Title: tyrS1 Tyrosine--tRNA ligase 1 in Bacillus subtilis [P22326]

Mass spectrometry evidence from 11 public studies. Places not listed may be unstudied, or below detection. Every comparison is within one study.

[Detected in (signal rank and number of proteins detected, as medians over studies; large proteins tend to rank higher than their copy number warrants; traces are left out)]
pellicle biofilm  rank 190 of 2500 (1 study)
cultured cells  rank 200 of 1700 (6 studies, 92 to 410)
spores and germinating cells  rank 210 of 1500 (1 study)
spores  rank 220 of 1300 (1 study)

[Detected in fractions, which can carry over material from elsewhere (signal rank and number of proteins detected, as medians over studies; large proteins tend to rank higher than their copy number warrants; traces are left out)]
cultured cells, cytosol  rank 140 of 930 (2 studies, 140 to 150)
cultured cells, soluble fraction  rank 210 of 1700 (1 study)